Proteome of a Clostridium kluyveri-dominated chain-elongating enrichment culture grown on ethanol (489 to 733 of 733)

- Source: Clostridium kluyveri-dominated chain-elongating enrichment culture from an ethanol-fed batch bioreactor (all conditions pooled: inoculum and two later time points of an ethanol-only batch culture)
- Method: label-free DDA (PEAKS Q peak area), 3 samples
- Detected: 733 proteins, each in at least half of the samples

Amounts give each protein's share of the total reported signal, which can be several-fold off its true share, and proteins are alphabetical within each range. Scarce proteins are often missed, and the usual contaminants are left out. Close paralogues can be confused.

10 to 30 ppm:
- CKL_0123, Preprotein translocase subunit SecA
- CKL_0509, Predicted pyridoxal-phosphate dependent deaminase
- CKL_0838, NADH dehydrogenase-related protein
- CKL_0840, 4Fe-4S ferredoxin-type domain-containing protein
- CKL_1092, HlyD_D23 domain-containing protein
- CKL_1325, UPF0297 protein CKL_1325
- CKL_1353, Predicted pit accessory protein
- CKL_1480, Predicted amidohydrolase
- CKL_1532, Flavodoxin
- CKL_1587, Uncharacterized protein
- CKL_1613, MucB_RseB domain-containing protein
- CKL_1666, Tubulin like
- CKL_1780, Glycogen phosphorylase-related protein
- CKL_2419, 4Fe-4S ferredoxin-type domain-containing protein
- CKL_2696, Predicted protease
- CKL_2712, YvlB/LiaX N-terminal domain-containing protein
- CKL_2768, LTD domain-containing protein
- CKL_2911, Predicted hydrolase
- CKL_3068, SLAP domain-containing protein
- CKL_3515, Predicted FAD/FMN-containing dehydrogenase
- CKL_3615, HlyD_D23 domain-containing protein
- CKL_3753, MurNAc-LAA domain-containing protein
- CKL_3783, tRNA nucleotidyltransferase-related protein
- CKL_3800, Peptidylprolyl isomerase
- clpX, ATP-dependent Clp protease ATP-binding subunit ClpX
- cobC1, CobC1
- dhaA, DhaA
- dhaC, DhaC
- dnaN, Beta sliding clamp
- fabG1, 3-oxoacyl-[acyl-carrier-protein] reductase
- fbp, Fructose-1 6-bisphosphatase class 3
- glnS, Glutamine--tRNA ligase
- gpsA, Glycerol-3-phosphate dehydrogenase
- hbd2, 3-hydroxybutyryl-CoA dehydrogenase
- hisF, Imidazole glycerol phosphate synthase subunit HisF
- hisS, Histidine--tRNA ligase
- hslO, 33 kDa chaperonin
- modA, ModA
- motB, MotB
- murA, UDP-N-acetylglucosamine 1-carboxyvinyltransferase
- murC, UDP-N-acetylmuramate--L-alanine ligase
- nadC, Nicotinate-nucleotide diphosphorylase (carboxylating)
- pfl, Formate acetyltransferase
- plsX, Phosphate acyltransferase
- porB, PorB
- ptsH, Phosphocarrier protein HPr
- purD, Phosphoribosylamine--glycine ligase
- purM, Phosphoribosylformylglycinamidine cyclo-ligase
- pyrB, Aspartate carbamoyltransferase catalytic subunit
- rimP, Ribosome maturation factor RimP
- rny, Ribonuclease Y
- trpD, Anthranilate phosphoribosyltransferase
- upp, Uracil phosphoribosyltransferase

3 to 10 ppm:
- add, Adenosine deaminase
- argS, Arginine--tRNA ligase
- bipA, 50S ribosomal subunit assembly factor BipA
- cheB, Protein-glutamate methylesterase/protein-glutamine glutaminase
- cinA, Putative competence-damage inducible protein
- CKL_0036, Predicted ABC transporter
- CKL_0084, Uncharacterized protein
- CKL_0100, NMO domain-containing protein
- CKL_0133, Predicted methyl-accepting chemotaxis protein
- CKL_0198, DUF1573 domain-containing protein
- CKL_0314, YbbR-like protein
- CKL_0330, Predicted oxidoreductase
- CKL_0346, Cupin_2 domain-containing protein
- CKL_0356, Zn_ribbon_2 domain-containing protein
- CKL_0380, Predicted hydrolase
- CKL_0413, Uncharacterized protein
- CKL_0554, Uncharacterized protein
- CKL_0613, Predicted oxidoreductase
- CKL_0618, Uncharacterized protein
- CKL_0636, DUF2520 domain-containing protein
- CKL_0741, Predicted flavodoxin
- CKL_0808, Peptidase
- CKL_0820, DUF4317 domain-containing protein
- CKL_0945, GTP cyclohydrolase 1 type 2 homolog
- CKL_0947, Uncharacterized protein
- CKL_0988, Predicted gamma-D-glutamyl-L-diamino acid endopeptidase
- CKL_0990, P-type Ca(2+) transporter
- CKL_0993, NfeD domain-containing protein
- CKL_1011, Predicted hydrolase
- CKL_1090, VWA domain-containing protein
- CKL_1091, Uncharacterized protein
- CKL_1178, Uncharacterized protein
- CKL_1192, Pyridoxal phosphate homeostasis protein
- CKL_1251, Ferredoxin
- CKL_1261, Predicted methyl-accepting protein
- CKL_1262, Predicted methyl-accepting protein
- CKL_1304, Uncharacterized protein
- CKL_1327, UPF0473 protein CKL_1327
- CKL_1343, PRC domain-containing protein
- CKL_1374, Predicted serine/threonine protein phosphatase
- CKL_1383, Predicted kinase
- CKL_1407, Signal peptidase I
- CKL_1439, PRC domain-containing protein
- CKL_1484, GSDH domain-containing protein
- CKL_1622, Cytokinin riboside 5'-monophosphate phosphoribohydrolase
- CKL_1649, DUF3298 domain-containing protein
- CKL_1677, bPH_1 domain-containing protein
- CKL_1690, Predicted NADH oxidase
- CKL_2033, HTH OST-type domain-containing protein
- CKL_2043, Predicted symporter protein
- CKL_2137, DUF1292 domain-containing protein
- CKL_2309, Predicted oligoendopeptidase
- CKL_2363, Predicted transcriptional regulator
- CKL_2410, DUF1016 domain-containing protein
- CKL_2690, Predicted hydrolase
- CKL_2816, PhoH-related protein
- CKL_3011, Predicted ABC transporter ATPase component
- CKL_3056, Predicted ABC transporter extracellular solute binding protein
- CKL_3149, YigZ family protein
- CKL_3169, Predicted polysaccharide biosynthesis protein
- CKL_3190, Cell division protein ZapA
- CKL_3204, Aminotransferase
- CKL_3342, Transcriptional repressor
- CKL_3466, Uncharacterized protein
- CKL_3579, mRNA interferase
- CKL_3586, Phosphotransferase system IIA component
- CKL_3760, PsbP C-terminal domain-containing protein
- CKL_3810, Predicted hydrolase
- CKL_3821, Pyrophosphatase-related protein
- CKL_3915, DUF4446 domain-containing protein
- coaBC, Coenzyme A biosynthesis bifunctional protein CoaBC
- coaD, Phosphopantetheine adenylyltransferase
- dapF, Diaminopimelate epimerase
- dnaJ, Chaperone protein DnaJ
- dnaK2, Chaperone protein DnaK
- dnaK6, Chaperone protein DnaK
- dxs, 1-deoxy-D-xylulose-5-phosphate synthase
- epsC, UDP-N-acetylglucosamine 2-epimerase (non-hydrolyzing)
- fliL, Flagellar protein FliL
- ftsE, Cell division ATP-binding protein FtsE
- fumA, FumA
- galU, UTP--glucose-1-phosphate uridylyltransferase
- glmS, Glutamine--fructose-6-phosphate aminotransferase [isomerizing]
- gmk, Guanylate kinase
- gpmI, 2,3-bisphosphoglycerate-independent phosphoglycerate mutase
- gyrA1, DNA gyrase subunit A
- hemL, Glutamate-1-semialdehyde 2,1-aminomutase
- hisA, 1-(5-phosphoribosyl)-5-[(5-phosphoribosylamino)methylideneamino] imidazole-4-carboxamide isomerase
- hydG, HydG
- ilvE2, IlvE2
- infC, Translation initiation factor IF-3
- lon, Lon protease
- map1, Methionine aminopeptidase
- map2, Methionine aminopeptidase
- metB1, MetB1
- metH1, Methionine synthase
- nadE, Glutamine-dependent NAD(+) synthetase
- obg, GTPase Obg
- pgi, Glucose-6-phosphate isomerase
- purB, Adenylosuccinate lyase
- rho, Transcription termination factor Rho
- ribAB, Riboflavin biosynthesis protein RibBA
- ribE, Riboflavin synthase
- rnr, Ribonuclease R
- rpe, Ribulose-phosphate 3-epimerase
- rph, Ribonuclease PH
- rplI, Large ribosomal subunit protein bL9
- rpmI, Large ribosomal subunit protein bL35
- rpoD2, RNA polymerase sigma factor SigA
- rpoZ, DNA-directed RNA polymerase subunit omega
- rpsT, Small ribosomal subunit protein bS20
- secF, Protein-export membrane protein SecF
- speA1, SpeA1
- speE, Polyamine aminopropyltransferase
- tex, Tex
- trpC, Indole-3-glycerol phosphate synthase
- valS, Valine--tRNA ligase

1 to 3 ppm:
- aad, Aldehyde-alcohol dehydrogenase
- acpS, Holo-[acyl-carrier-protein] synthase
- atpG, ATP synthase gamma chain
- atpH, ATP synthase subunit delta
- carA, Carbamoyl-phosphate synthase small chain
- carB1, Carbamoyl-phosphate synthase large chain
- cdd, Cytidine deaminase
- CKL_0088, Predicted acyl-acyl carrier protein thioesterase
- CKL_0125, Germane domain-containing protein
- CKL_0156, Nucleoside triphosphate pyrophosphohydrolase
- CKL_0254, Predicted transporter protein
- CKL_0439, Predicted aminotransferase
- CKL_0802, Uncharacterized protein
- CKL_0919, Transcriptional regulator
- CKL_0984, Transcriptional regulator
- CKL_0985, Asparaginyl-tRNA synthetase-related protein
- CKL_1062, Serine dehydrogenase proteinase
- CKL_1066, DUF3231 domain-containing protein
- CKL_1097, Predicted methyl-accepting transducer
- CKL_1102, Predicted surface-layer protein
- CKL_1217, AraC family transcriptional regulator
- CKL_1224, Predicted stage III sporulation protein AG
- CKL_1263, Predicted sigma factor
- CKL_1363, YicC family protein
- CKL_1371, Peptidase
- CKL_1528, FMN_bind domain-containing protein
- CKL_1560, Predicted hydrolase
- CKL_1611, Predicted sigma factor
- CKL_2044, Predicted methyl-accepting chemotaxis protein
- CKL_2185, Methionine synthase-related protein
- CKL_2401, D-hydantoinase
- CKL_2708, DUF4097 domain-containing protein
- CKL_2723, HD-GYP domain-containing protein
- CKL_2838, Predicted hydrolase
- CKL_3053, Predicted methyl-accepting chemotaxis protein
- CKL_3073, Cell wall-binding repeat 2 family protein
- CKL_3165, O-antigen ligase-related domain-containing protein
- CKL_3166, Predicted UDP-N-acetylglucosamine 2-epimerase
- CKL_3170, Predicted maltose-binding extracellular protein
- CKL_3315, Uncharacterized protein
- CKL_3331, Predicted RNA helicase
- CKL_3463, dITP/XTP pyrophosphatase
- CKL_3536, DUF1048 domain-containing protein
- CKL_3545, Uncharacterized protein
- CKL_3582, Membrane associated protein
- CKL_3765, Predicted deoxyribonuclease
- CKL_3799, LD-carboxypeptidase
- CKL_3922, Predicted RNA-binding protein
- ddl, D-alanine--D-alanine ligase
- disA, DNA integrity scanning protein DisA
- dnaK1, Chaperone protein DnaK
- fchA, FchA
- folP, Dihydropteroate synthase
- fumB, FumB
- ltaA, LtaA
- mdh, Mdh
- minE, Cell division topological specificity factor
- murD, UDP-N-acetylmuramoylalanine--D-glutamate ligase
- pepQ, PepQ
- pheA, Bifunctional chorismate mutase/prephenate dehydratase
- pyrI, Aspartate carbamoyltransferase regulatory chain
- pyrP, PyrP
- tgl, Tgl
- ychF, Ribosome-binding ATPase YchF

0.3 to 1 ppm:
- accA, Acetyl-coenzyme A carboxylase carboxyl transferase subunit alpha
- aroB, 3-dehydroquinate synthase
- cheD, Probable chemoreceptor glutamine deamidase CheD
- CKL_1429, YlxR domain-containing protein
- CKL_2076, DUF86 domain-containing protein
- CKL_2787, Predicted methyl-accepting chemotaxis protein
- CKL_3012, Predicted ABC transporter permease component
- CKL_3368, Predicted two-component sensor histidine kinase
- cobT, Nicotinate-nucleotide--dimethylbenzimidazole phosphoribosyltransferase
- sufS, Cysteine desulfurase
- trpS, Tryptophan--tRNA ligase